**DCAKD (Dephospho-CoA kinase domain-containing protein) in Bos taurus**

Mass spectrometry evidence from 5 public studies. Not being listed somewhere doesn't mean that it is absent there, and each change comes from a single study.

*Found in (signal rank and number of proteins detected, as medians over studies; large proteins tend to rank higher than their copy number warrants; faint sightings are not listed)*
- embryo — rank 930 of 1700 (1 study)
- myoblasts — rank 1800 of 4800 (1 study)
- 8-12 cell embryo — rank 1000 of 1600 (1 study)
- sperm — rank 1700 of 2500 (1 study)
- kidney — rank 3100 of 5200 (1 study)

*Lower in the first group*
- primary bovine myoblast lines derived from skeletal muscle and expanded in culture | conventional differentiation medium vs undifferentiated myoblasts in myoblast medium | 1.4x (n=2)